Title: Est-6 Esterase-6, Drosophila melanogaster

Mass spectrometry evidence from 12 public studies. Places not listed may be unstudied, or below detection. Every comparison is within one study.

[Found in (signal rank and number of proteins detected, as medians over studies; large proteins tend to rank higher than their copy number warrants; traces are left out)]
whole body — rank 210 of 3100 (3 studies, 140 to 780)
head — rank 350 of 4600 (4 studies, 160 to 630)
male accessory gland — rank 210 of 1500 (1 study)
testis — rank 950 of 5700 (1 study)
female reproductive tract — rank 650 of 1700 (1 study)
prepupa — rank 1700 of 6900 (1 study)
larva — rank 1500 of 5100 (2 studies, 1100 to 1900)

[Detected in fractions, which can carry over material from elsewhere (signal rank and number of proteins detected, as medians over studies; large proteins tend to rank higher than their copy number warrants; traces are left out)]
brain, mitochondria — rank 610 of 2000 (1 study)

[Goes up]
salm knockdown vs wild type — indirect flight muscles of adult Drosophila melanogaster — 2.2× (n=2)